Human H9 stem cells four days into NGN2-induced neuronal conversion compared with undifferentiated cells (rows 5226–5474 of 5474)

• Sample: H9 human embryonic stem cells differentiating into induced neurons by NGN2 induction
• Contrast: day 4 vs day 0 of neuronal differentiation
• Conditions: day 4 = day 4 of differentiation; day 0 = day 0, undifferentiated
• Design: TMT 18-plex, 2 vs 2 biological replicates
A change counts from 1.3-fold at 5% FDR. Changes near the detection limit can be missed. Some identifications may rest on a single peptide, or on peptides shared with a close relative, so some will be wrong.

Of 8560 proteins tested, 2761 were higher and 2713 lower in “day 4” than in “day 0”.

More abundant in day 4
• Pleckstrin homology domain-containing family M member 1 (PLEKHM1) [Q9Y4G2]	1.3x, 2/2 agree
• Isocitrate dehydrogenase [NAD] subunit alpha, mitochondrial (IDH3A) [P50213]	1.3x, 2/2 agree
• Protrudin (ZFYVE27) [Q5T4F4]	1.3x, 2/2 agree
• Neuromodulin (GAP43) [P17677]	1.3x, 2/2 agree
• Semaphorin-6C (SEMA6C) [Q9H3T2]	1.3x, 2/2 agree
• Sialate O-acetylesterase (SIAE) [Q9HAT2]	1.3x, 2/2 agree
• Mitochondrial import inner membrane translocase subunit Tim21 (TIMM21) [Q9BVV7]	1.3x, 2/2 agree
• Charged multivesicular body protein 5 (CHMP5) [Q9NZZ3]	1.3x, 2/2 agree
• Microtubule-associated serine/threonine-protein kinase 2 (MAST2) [Q6P0Q8]	1.3x, 2/2 agree
• Bifunctional UDP-N-acetylglucosamine 2-epimerase/N-acetylmannosamine kinase (GNE) [Q9Y223]	1.3x, 2/2 agree
• Peptidyl-prolyl cis-trans isomerase A (PPIA) [P62937]	1.3x, 2/2 agree
• Transcriptional adapter 2-beta (TADA2B) [Q86TJ2]	1.3x, 2/2 agree
• Exocyst complex component 1 (EXOC1) [Q9NV70]	1.3x, 2/2 agree
• Tudor domain-containing protein 7 (TDRD7) [Q8NHU6]	1.3x, 2/2 agree
• BRO1 domain-containing protein BROX (BROX) [Q5VW32]	1.3x, 2/2 agree
• Zinc finger protein 574 (ZNF574) [Q6ZN55]	1.3x, 2/2 agree
• Vacuolar protein sorting-associated protein VTA1 homolog (VTA1) [Q9NP79]	1.3x, 2/2 agree
• OTU domain-containing protein 5 (OTUD5) [Q96G74]	1.3x, 2/2 agree
• Replication protein A 70 kDa DNA-binding subunit (RPA1) [P27694]	1.3x, 2/2 agree
• Vacuolar protein sorting-associated protein 18 homolog (VPS18) [Q9P253]	1.3x, 2/2 agree
• Heat shock 70 kDa protein 1-like (HSPA1L) [P34931]	1.3x, 2/2 agree
• DCC-interacting protein 13-alpha (APPL1) [Q9UKG1]	1.3x, 2/2 agree
• Interleukin-17 receptor A (IL17RA) [Q96F46]	1.3x, 2/2 agree
• Helicase POLQ-like (HELQ) [Q8TDG4]	1.3x, 2/2 agree
• Phosphatidylinositol-binding clathrin assembly protein (PICALM) [Q13492]	1.3x, 2/2 agree
• Rho GTPase-activating protein 44 (ARHGAP44) [Q17R89]	1.3x, 2/2 agree
• Dynein light chain Tctex-type 1 (DYNLT1) [P63172]	1.3x, 2/2 agree
• Mediator of RNA polymerase II transcription subunit 14 (MED14) [O60244]	1.3x, 2/2 agree
• Conserved oligomeric Golgi complex subunit 4 (COG4) [Q9H9E3]	1.3x, 2/2 agree
• Phosphatidylinositol 4,5-bisphosphate 3-kinase catalytic subunit alpha isoform (PIK3CA) [P42336]	1.3x, 2/2 agree
• Kelch-like protein 25 (KLHL25) [Q9H0H3]	1.3x, 2/2 agree
• Aspartyl/asparaginyl beta-hydroxylase (ASPH) [Q12797]	1.3x, 2/2 agree
• Myb/SANT-like DNA-binding domain-containing protein 2 (MSANTD2) [Q6P1R3]	1.3x, 2/2 agree
• Unconventional myosin-IXa (MYO9A) [B2RTY4]	1.3x, 2/2 agree
• Biogenesis of lysosome-related organelles complex 1 subunit 2 (BLOC1S2) [Q6QNY1]	1.3x, 2/2 agree
• CDK2-associated and cullin domain-containing protein 1 (CACUL1) [Q86Y37]	1.3x, 2/2 agree
• Mitochondrial carrier homolog 2 (MTCH2) [Q9Y6C9]	1.3x, 2/2 agree
• Testis-expressed protein 264 (TEX264) [Q9Y6I9]	1.3x, 2/2 agree
• Pygopus homolog 2 (PYGO2) [Q9BRQ0]	1.3x, 2/2 agree
• BTB/POZ domain-containing protein 9 (BTBD9) [Q96Q07]	1.3x, 2/2 agree
• CXXC motif containing zinc binding protein (CZIB) [Q9NWV4]	1.3x, 2/2 agree
• Cytochrome b-c1 complex subunit 9 (UQCR10) [Q9UDW1]	1.3x, 2/2 agree
• BMP-2-inducible protein kinase (BMP2K) [Q9NSY1]	1.3x, 2/2 agree
• Syntaxin-7 (STX7) [O15400]	1.3x, 2/2 agree
• Adhesion G protein-coupled receptor A3 (ADGRA3) [Q8IWK6]	1.3x, 2/2 agree
• N-chimaerin (CHN1) [P15882]	1.3x, 2/2 agree
• Ribonuclease H2 subunit A (RNASEH2A) [O75792]	1.3x, 2/2 agree
• SLAIN motif-containing protein 2 (SLAIN2) [Q9P270]	1.3x, 2/2 agree
• Presequence protease, mitochondrial (PITRM1) [Q5JRX3]	1.3x, 2/2 agree
• Protein unc-119 homolog A (UNC119) [Q13432]	1.3x, 2/2 agree
• Pogo transposable element with KRAB domain (POGK) [Q9P215]	1.3x, 2/2 agree
• Tyrosine-protein kinase ABL1 (ABL1) [P00519]	1.3x, 2/2 agree
• Alpha-1,3/1,6-mannosyltransferase ALG2 (ALG2) [Q9H553]	1.3x, 2/2 agree
• ATP synthase F(0) complex subunit 8 (MT-ATP8) [P03928]	1.3x, 2/2 agree
• Replication protein A 32 kDa subunit (RPA2) [P15927]	1.3x, 2/2 agree
• F-actin-capping protein subunit alpha-2 (CAPZA2) [P47755]	1.3x, 2/2 agree
• Talin-2 (TLN2) [Q9Y4G6]	1.3x, 2/2 agree
• Zinc finger protein with KRAB and SCAN domains 4 (ZKSCAN4) [Q969J2]	1.3x, 2/2 agree
• Ubinuclein-1 (UBN1) [Q9NPG3]	1.3x, 2/2 agree
• Pyrroline-5-carboxylate reductase 3 (PYCR3) [Q53H96]	1.3x, 2/2 agree
• Protein FAM53C (FAM53C) [Q9NYF3]	1.3x, 2/2 agree
• Diablo IAP-binding mitochondrial protein (DIABLO) [Q9NR28]	1.3x, 2/2 agree
• Alpha/beta hydrolase domain-containing protein 17A (ABHD17A) [Q96GS6]	1.3x, 2/2 agree
• CCR4-NOT transcription complex subunit 6 (CNOT6) [Q9ULM6]	1.3x, 2/2 agree
• Epidermal growth factor receptor substrate 15 (EPS15) [P42566]	1.3x, 2/2 agree
• TBC1 domain family member 8B (TBC1D8B) [Q0IIM8]	1.3x, 2/2 agree
• Chloride intracellular channel protein 6 (CLIC6) [Q96NY7]	1.3x, 2/2 agree
• RING finger protein unkempt homolog (UNK) [Q9C0B0]	1.3x, 2/2 agree
• Cytochrome P450 2U1 (CYP2U1) [Q7Z449]	1.3x, 2/2 agree
• ATP-dependent Clp protease proteolytic subunit, mitochondrial (CLPP) [Q16740]	1.3x, 2/2 agree
• Helicase ARIP4 (RAD54L2) [Q9Y4B4]	1.3x, 2/2 agree
• Serine/threonine-protein kinase MRCK beta (CDC42BPB) [Q9Y5S2]	1.3x, 2/2 agree
• Protein lin-37 homolog (LIN37) [Q96GY3]	1.3x, 2/2 agree
• Zinc finger protein 777 (ZNF777) [Q9ULD5]	1.3x, 2/2 agree
• ATP synthase F(1) complex subunit gamma, mitochondrial (ATP5F1C) [P36542]	1.3x, 2/2 agree
• Superkiller complex protein 8 (SKIC8) [Q9GZS3]	1.3x, 2/2 agree
• Dual specificity tyrosine-phosphorylation-regulated kinase 1A (DYRK1A) [Q13627]	1.3x, 2/2 agree
• Triosephosphate isomerase (TPI1) [P60174]	1.3x, 2/2 agree
• Oxysterol-binding protein-related protein 1 (OSBPL1A) [Q9BXW6]	1.3x, 2/2 agree
• SUMO-activating enzyme subunit 2 (UBA2) [Q9UBT2]	1.3x, 2/2 agree
• Protoporphyrinogen oxidase (PPOX) [P50336]	1.3x, 2/2 agree
• Nephrocystin-3 (NPHP3) [Q7Z494]	1.3x, 2/2 agree
• Tripartite motif-containing protein 55 (TRIM55) [Q9BYV6]	1.3x, 2/2 agree
• Mismatch repair endonuclease PMS2 (PMS2) [P54278]	1.3x, 2/2 agree
• Neutral cholesterol ester hydrolase 1 (NCEH1) [Q6PIU2]	1.3x, 2/2 agree
• Sortilin (SORT1) [Q99523]	1.3x, 2/2 agree
• Zinc finger protein 592 (ZNF592) [Q92610]	1.3x, 2/2 agree
• Tyrosine-protein kinase JAK2 (JAK2) [O60674]	1.3x, 2/2 agree
• Haloacid dehalogenase-like hydrolase domain-containing protein 3 (HDHD3) [Q9BSH5]	1.3x, 2/2 agree
• CWF19-like protein 1 (CWF19L1) [Q69YN2]	1.3x, 2/2 agree
• Phosphofurin acidic cluster sorting protein 1 (PACS1) [Q6VY07]	1.3x, 2/2 agree
• Prefoldin subunit 1 (PFDN1) [O60925]	1.3x, 2/2 agree
• Nuclear receptor coactivator 2 (NCOA2) [Q15596]	1.3x, 2/2 agree
• Developmentally-regulated GTP-binding protein 2 (DRG2) [P55039]	1.3x, 2/2 agree
• G-protein coupled receptor 161 (GPR161) [Q8N6U8]	1.3x, 2/2 agree
• Transmembrane and coiled-coil domain-containing protein 3 (TMCO3) [Q6UWJ1]	1.3x, 2/2 agree
• Pseudouridylate synthase TRUB1 (TRUB1) [Q8WWH5]	1.3x, 2/2 agree
• Voltage-dependent L-type calcium channel subunit beta-3 (CACNB3) [P54284]	1.3x, 2/2 agree
• Ras-related protein Rab-35 (RAB35) [Q15286]	1.3x, 2/2 agree
• SPRY domain-containing SOCS box protein 3 (SPSB3) [Q6PJ21]	1.3x, 2/2 agree
• Tyrosine-protein phosphatase non-receptor type 1 (PTPN1) [P18031]	1.3x, 2/2 agree
• Transcription regulator protein BACH1 (BACH1) [O14867]	1.3x, 2/2 agree
• Autophagy-related protein 2 homolog B (ATG2B) [Q96BY7]	1.3x, 2/2 agree
• RNA 3'-terminal phosphate cyclase (RTCA) [O00442]	1.3x, 2/2 agree
• Myc box-dependent-interacting protein 1 (BIN1) [O00499]	1.3x, 2/2 agree
• Rab5 GDP/GTP exchange factor (RABGEF1) [Q9UJ41]	1.3x, 2/2 agree
• Glyoxylate reductase/hydroxypyruvate reductase (GRHPR) [Q9UBQ7]	1.3x, 2/2 agree
• PDZ domain-containing protein 2 (PDZD2) [O15018]	1.3x, 2/2 agree
• Bifunctional peptidase and arginyl-hydroxylase JMJD5 (KDM8) [Q8N371]	1.3x, 2/2 agree
• Protein disulfide isomerase CRELD2 (CRELD2) [Q6UXH1]	1.3x, 2/2 agree
• Ribonuclease H2 subunit C (RNASEH2C) [Q8TDP1]	1.3x, 2/2 agree
• UPF0547 protein C16orf87 (C16orf87) [Q6PH81]	1.3x, 2/2 agree
• GATOR1 complex protein DEPDC5 (DEPDC5) [O75140]	1.3x, 2/2 agree
• Nuclear speckle splicing regulatory protein 1 (NSRP1) [Q9H0G5]	1.3x, 2/2 agree
• Emerin (EMD) [P50402]	1.3x, 2/2 agree
• Endoribonuclease LACTB2 (LACTB2) [Q53H82]	1.3x, 2/2 agree
• ETS-related transcription factor Elf-2 (ELF2) [Q15723]	1.3x, 2/2 agree
• Exocyst complex component 5 (EXOC5) [O00471]	1.3x, 2/2 agree
• Delta(14)-sterol reductase LBR (LBR) [Q14739]	1.3x, 2/2 agree
• TBC1 domain family member 10A (TBC1D10A) [Q9BXI6]	1.3x, 2/2 agree
• NGFI-A-binding protein 2 (NAB2) [Q15742]	1.3x, 2/2 agree
• Vang-like protein 2 (VANGL2) [Q9ULK5]	1.3x, 2/2 agree
• Mitogen-activated protein kinase kinase kinase kinase 4 (MAP4K4) [O95819]	1.3x, 2/2 agree
• DNA-binding protein RFX5 (RFX5) [P48382]	1.3x, 2/2 agree
• DDB1- and CUL4-associated factor 8 (DCAF8) [Q5TAQ9]	1.3x, 2/2 agree
• Serine/threonine-protein kinase PAK 5 (PAK5) [Q9P286]	1.3x, 2/2 agree
• von Willebrand factor A domain-containing protein 5A (VWA5A) [O00534]	1.3x, 2/2 agree
• Cytosol aminopeptidase (LAP3) [P28838]	1.3x, 2/2 agree
• Phospholipid-transporting ATPase ABCA7 (ABCA7) [Q8IZY2]	1.3x, 2/2 agree
• DDB1- and CUL4-associated factor 1 (DCAF1) [Q9Y4B6]	1.3x, 2/2 agree
• ATP synthase peripheral stalk subunit OSCP, mitochondrial (ATP5PO) [P48047]	1.3x, 2/2 agree
• NF-kappa-B-activating protein (NKAP) [Q8N5F7]	1.3x, 2/2 agree
• NAD-dependent malic enzyme, mitochondrial (ME2) [P23368]	1.3x, 2/2 agree
• Microtubule-associated protein RP/EB family member 2 (MAPRE2) [Q15555]	1.3x, 2/2 agree
• E3 ubiquitin-protein ligase RING1 (RING1) [Q06587]	1.3x, 2/2 agree
• NEDD8-activating enzyme E1 catalytic subunit (UBA3) [Q8TBC4]	1.3x, 2/2 agree
• LIM domain-binding protein 3 (LDB3) [O75112]	1.3x, 2/2 agree
• Gamma-tubulin complex component 4 (TUBGCP4) [Q9UGJ1]	1.3x, 2/2 agree
• Serine/threonine-protein kinase 10 (STK10) [O94804]	1.3x, 2/2 agree
• Ubiquilin-1 (UBQLN1) [Q9UMX0]	1.3x, 2/2 agree
• Cytoplasmic dynein 1 light intermediate chain 1 (DYNC1LI1) [Q9Y6G9]	1.3x, 2/2 agree
• DNA repair protein RAD50 (RAD50) [Q92878]	1.3x, 2/2 agree
• TNF receptor-associated factor 6 (TRAF6) [Q9Y4K3]	1.3x, 2/2 agree
• BRISC and BRCA1-A complex member 2 (BABAM2) [Q9NXR7]	1.3x, 2/2 agree
• Conserved oligomeric Golgi complex subunit 3 (COG3) [Q96JB2]	1.3x, 2/2 agree
• Lysine-specific demethylase 5C (KDM5C) [P41229]	1.3x, 2/2 agree
• Methyl-CpG-binding protein 2 (MECP2) [P51608]	1.3x, 2/2 agree
• Zinc transporter ZIP11 (SLC39A11) [Q8N1S5]	1.3x, 2/2 agree

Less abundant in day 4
• Serine/threonine-protein kinase Nek4 (NEK4) [P51957]	1.3x, 2/2 agree
• RNA-binding protein 4 (RBM4) [Q9BWF3]	1.3x, 2/2 agree
• T-complex protein 1 subunit alpha (TCP1) [P17987]	1.3x, 2/2 agree
• Casein kinase I isoform gamma-3 (CSNK1G3) [Q9Y6M4]	1.3x, 2/2 agree
• Tax1-binding protein 1 (TAX1BP1) [Q86VP1]	1.3x, 2/2 agree
• Biorientation of chromosomes in cell division protein 1 (BOD1) [Q96IK1]	1.3x, 2/2 agree
• Peroxisomal membrane protein PEX14 (PEX14) [O75381]	1.3x, 2/2 agree
• Beclin-1 (BECN1) [Q14457]	1.3x, 2/2 agree
• Double-stranded RNA-binding protein Staufen homolog 2 (STAU2) [Q9NUL3]	1.3x, 2/2 agree
• Leucine-rich repeat-containing protein 47 (LRRC47) [Q8N1G4]	1.3x, 2/2 agree
• Discoidin, CUB and LCCL domain-containing protein 1 (DCBLD1) [Q8N8Z6]	1.3x, 2/2 agree
• Nuclear receptor coactivator 7 (NCOA7) [Q8NI08]	1.3x, 2/2 agree
• Lipid droplet-associated hydrolase (LDAH) [Q9H6V9]	1.3x, 2/2 agree
• HAUS augmin-like complex subunit 4 (HAUS4) [Q9H6D7]	1.3x, 2/2 agree
• RB1-inducible coiled-coil protein 1 (RB1CC1) [Q8TDY2]	1.3x, 2/2 agree
• E3 ubiquitin-protein ligase CHIP (STUB1) [Q9UNE7]	1.3x, 2/2 agree
• Dual specificity mitogen-activated protein kinase kinase 7 (MAP2K7) [O14733]	1.3x, 2/2 agree
• Kelch-like protein 18 (KLHL18) [O94889]	1.3x, 2/2 agree
• Glucose-6-phosphate 1-dehydrogenase (G6PD) [P11413]	1.3x, 2/2 agree
• Elongin-A (ELOA) [Q14241]	1.3x, 2/2 agree
• Glycylpeptide N-tetradecanoyltransferase 1 (NMT1) [P30419]	1.3x, 2/2 agree
• Ubiquitin-like-conjugating enzyme ATG3 (ATG3) [Q9NT62]	1.3x, 2/2 agree
• Histone acetyltransferase KAT2A (KAT2A) [Q92830]	1.3x, 2/2 agree
• Small ribosomal subunit protein uS2 (RPSA) [P08865]	1.3x, 2/2 agree
• Vasorin (VASN) [Q6EMK4]	1.3x, 2/2 agree
• Small ribosomal subunit protein mS40 (MRPS18B) [Q9Y676]	1.3x, 2/2 agree
• GPN-loop GTPase 3 (GPN3) [Q9UHW5]	1.3x, 2/2 agree
• Splicing factor C9orf78 (C9orf78) [Q9NZ63]	1.3x, 2/2 agree
• GPN-loop GTPase 1 (GPN1) [Q9HCN4]	1.3x, 2/2 agree
• RNA-binding protein 14 (RBM14) [Q96PK6]	1.3x, 2/2 agree
• Isoleucine--tRNA ligase, cytoplasmic (IARS1) [P41252]	1.3x, 2/2 agree
• L-lactate dehydrogenase B chain (LDHB) [P07195]	1.3x, 2/2 agree
• DNA mismatch repair protein Mlh1 (MLH1) [P40692]	1.3x, 2/2 agree
• E3 ubiquitin-protein ligase ARIH2 (ARIH2) [O95376]	1.3x, 2/2 agree
• Plasmanylethanolamine desaturase 1 (PEDS1) [A5PLL7]	1.3x, 2/2 agree
• Cytoplasmic dynein 2 intermediate chain 2 (DYNC2I2) [Q96EX3]	1.3x, 2/2 agree
• Centrosomal protein POC5 (POC5) [Q8NA72]	1.3x, 2/2 agree
• Ras-related protein Rab-39B (RAB39B) [Q96DA2]	1.3x, 2/2 agree
• Signal recognition particle subunit SRP54 (SRP54) [P61011]	1.3x, 2/2 agree
• Desumoylating isopeptidase 1 (DESI1) [Q6ICB0]	1.3x, 2/2 agree
• Trimethylguanosine synthase (TGS1) [Q96RS0]	1.3x, 2/2 agree
• Ubiquitin-conjugating enzyme E2 D3 (UBE2D3) [P61077]	1.3x, 2/2 agree
• Receptor expression-enhancing protein 5 (REEP5) [Q00765]	1.3x, 2/2 agree
• Ankyrin repeat and BTB/POZ domain-containing protein 2 (ABTB2) [Q8N961]	1.3x, 2/2 agree
• Nucleosome assembly protein 1-like 1 (NAP1L1) [P55209]	1.3x, 2/2 agree
• Sister chromatid cohesion protein DCC1 (DSCC1) [Q9BVC3]	1.3x, 2/2 agree
• Protein PET100 homolog, mitochondrial (PET100) [P0DJ07]	1.3x, 2/2 agree
• CCR4-NOT transcription complex subunit 3 (CNOT3) [O75175]	1.3x, 2/2 agree
• Glucose-fructose oxidoreductase domain-containing protein 1 (GFOD1) [Q9NXC2]	1.3x, 2/2 agree
• Biotinidase (BTD) [P43251]	1.3x, 2/2 agree
• Tumor protein D52 (TPD52) [P55327]	1.3x, 2/2 agree
• Ubiquitin carboxyl-terminal hydrolase 16 (USP16) [Q9Y5T5]	1.3x, 2/2 agree
• ATP-dependent RNA helicase DHX8 (DHX8) [Q14562]	1.3x, 2/2 agree
• Tumor necrosis factor receptor superfamily member 19L (RELT) [Q969Z4]	1.3x, 2/2 agree
• TOM1-like protein 1 (TOM1L1) [O75674]	1.3x, 2/2 agree
• SAC3 domain-containing protein 1 (SAC3D1) [A6NKF1]	1.3x, 2/2 agree
• Importin subunit alpha-4 (KPNA3) [O00505]	1.3x, 2/2 agree
• Kinesin-like protein KIFC1 (KIFC1) [Q9BW19]	1.3x, 2/2 agree
• BAG family molecular chaperone regulator 4 (BAG4) [O95429]	1.3x, 2/2 agree
• C2 domain-containing protein 3 (C2CD3) [Q4AC94]	1.3x, 2/2 agree
• Pirin (PIR) [O00625]	1.3x, 2/2 agree
• Ubiquitin carboxyl-terminal hydrolase 8 (USP8) [P40818]	1.3x, 2/2 agree
• Importin subunit alpha-3 (KPNA4) [O00629]	1.3x, 2/2 agree
• Activating molecule in BECN1-regulated autophagy protein 1 (AMBRA1) [Q9C0C7]	1.3x, 2/2 agree
• Potassium/sodium hyperpolarization-activated cyclic nucleotide-gated channel 4 (HCN4) [Q9Y3Q4]	1.3x, 2/2 agree
• BTB/POZ domain-containing protein KCTD5 (KCTD5) [Q9NXV2]	1.3x, 2/2 agree
• Small ribosomal subunit protein uS10 (RPS20) [P60866]	1.3x, 2/2 agree
• Serine/threonine-protein phosphatase 2A 65 kDa regulatory subunit A alpha isoform (PPP2R1A) [P30153]	1.3x, 2/2 agree
• Gamma-aminobutyric acid receptor-associated protein-like 2 (GABARAPL2) [P60520]	1.3x, 2/2 agree
• Glucose-fructose oxidoreductase domain-containing protein 2 (GFOD2) [Q3B7J2]	1.3x, 2/2 agree
• Exosome complex component RRP42 (EXOSC7) [Q15024]	1.3x, 2/2 agree
• Ankyrin repeat domain-containing protein 24 (ANKRD24) [Q8TF21]	1.3x, 2/2 agree
• GRIP and coiled-coil domain-containing protein 2 (GCC2) [Q8IWJ2]	1.3x, 2/2 agree
• PDZ domain-containing protein 11 (PDZD11) [Q5EBL8]	1.3x, 2/2 agree
• Bargin (BARGIN) [Q6ZT62]	1.3x, 2/2 agree
• SET domain-containing protein 9 (SETD9) [Q8NE22]	1.3x, 2/2 agree
• Dipeptidyl peptidase 3 (DPP3) [Q9NY33]	1.3x, 2/2 agree
• Isoform of Q8TBF2, Prostamide/prostaglandin F synthase (PRXL2B) [A0A0A0MT35]	1.3x, 2/2 agree
• Nucleoplasmin-3 (NPM3) [O75607]	1.3x, 2/2 agree
• GDP-mannose 4,6 dehydratase (GMDS) [O60547]	1.3x, 2/2 agree
• cGMP-dependent 3',5'-cyclic phosphodiesterase (PDE2A) [O00408]	1.3x, 2/2 agree
• Outer dense fiber protein 2 (ODF2) [Q5BJF6]	1.3x, 2/2 agree
• Ras GTPase-activating protein 2 (RASA2) [Q15283]	1.3x, 2/2 agree
• Esterase OVCA2 (OVCA2) [Q8WZ82]	1.3x, 2/2 agree
• Ubiquitin carboxyl-terminal hydrolase 9X (USP9X) [Q93008]	1.3x, 2/2 agree
• Elongator complex protein 4 (ELP4) [Q96EB1]	1.3x, 2/2 agree
• Protein cornichon homolog 4 (CNIH4) [Q9P003]	1.3x, 2/2 agree
• Oxidoreductase NAD-binding domain-containing protein 1 (OXNAD1) [Q96HP4]	1.3x, 2/2 agree
• Zinc finger MYM-type protein 1 (ZMYM1) [Q5SVZ6]	1.3x, 2/2 agree
• Protein LYRIC (MTDH) [Q86UE4]	1.3x, 2/2 agree
• Checkpoint protein HUS1 (HUS1) [O60921]	1.3x, 2/2 agree
• SEC23-interacting protein (SEC23IP) [Q9Y6Y8]	1.3x, 2/2 agree
• Thioredoxin reductase 1, cytoplasmic (TXNRD1) [Q16881]	1.3x, 2/2 agree
• Erythroid differentiation-related factor 1 (EDRF1) [Q3B7T1]	1.3x, 2/2 agree
• Peroxisomal membrane protein PEX13 (PEX13) [Q92968]	1.3x, 2/2 agree
• Syntaxin-binding protein 5 (STXBP5) [Q5T5C0]	1.3x, 2/2 agree
• Lysosomal cobalamin transporter ABCD4 (ABCD4) [O14678]	1.3x, 2/2 agree
• Golgi SNAP receptor complex member 1 (GOSR1) [O95249]	1.3x, 2/2 agree
• YTH domain-containing family protein 1 (YTHDF1) [Q9BYJ9]	1.3x, 2/2 agree
• RanBP2-like and GRIP domain-containing protein 3 (RGPD3) [A6NKT7]	1.3x, 2/2 agree
• Gigaxonin (GAN) [Q9H2C0]	1.3x, 2/2 agree